Solute carrier family 25 member 10 (SLC25A10), Sus scrofa

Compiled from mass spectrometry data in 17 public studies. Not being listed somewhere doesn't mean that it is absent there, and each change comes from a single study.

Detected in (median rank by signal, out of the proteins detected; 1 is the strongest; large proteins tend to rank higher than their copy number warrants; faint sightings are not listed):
  kidney; #270 of 3300 (1 study)
  liver; #710 of 3700 (2 studies, 440 to 980)
  sperm; #480 of 1700 (1 study)
  glomerulus; #460 of 1400 (1 study)
  sperm; #600 of 1800 (1 study)
  pancreatic ductal organoids; #1400 of 8300 (1 study)
  anterior pituitary cells; #1300 of 6400 (1 study)
  jejunum; #1200 of 3500 (1 study)
  oocytes; #870 of 1700 (1 study)
  granulosa cells; #1200 of 3100 (1 study)
  ileum; #1500 of 3300 (1 study)
  duodenum; #1700 of 3500 (1 study)
  lung; #2300 of 4600 (1 study)
  caudate nucleus; #2500 of 5100 (1 study)
  pancreas; #2800 of 6500 (2 studies, 2200 to 3400)
  lung; #2900 of 6100 (1 study)
  proximal colon; #2300 of 3500 (1 study)
  pituitary gland; #3600 of 6400 (1 study)